## Pseudomonas putida PP_2352 – Cell division protein ZapE [Q88KD8]

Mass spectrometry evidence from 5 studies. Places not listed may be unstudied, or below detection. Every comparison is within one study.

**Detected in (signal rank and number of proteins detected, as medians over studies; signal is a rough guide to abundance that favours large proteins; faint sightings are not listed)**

• cultured cells: #1500 of 2600 (1 study)

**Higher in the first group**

• engineered Pseudomonas putida KT2440 strain grown in M9 minimal medium; p-coumarate added to D-alanine and L-malate vs D-alanine and L-malate alone: quantified only in pCA + ala + mal (n=3)
• Pseudomonas putida KT2440 cells in early exponential growth; 0.2 mM NaF vs no NaF in crcB deletion: 1.7× (n=3)
• Pseudomonas putida KT2440 cells; 50 uM PQQ vs DMSO, start-phase culture: 1.9× (n=4)

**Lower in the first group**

• Pseudomonas putida KT2440 engineered strain 2595; 24 h vs 8 h in deepwell plates: quantified only in deepwell 8 h (n=3)